Title: Gallus gallus A0A8V0ZVP0, Ig-like domain-containing protein

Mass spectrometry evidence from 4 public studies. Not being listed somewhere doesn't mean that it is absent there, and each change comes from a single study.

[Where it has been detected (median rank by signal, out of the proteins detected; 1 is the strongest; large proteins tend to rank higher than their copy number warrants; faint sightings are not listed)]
• blood serum; no. 20 of 29 (1 study)
• blood plasma; no. 110 of 660 (1 study)
• egg vitelline membrane; no. 56 of 120 (1 study)
• breast muscle; no. 220 of 400 (1 study)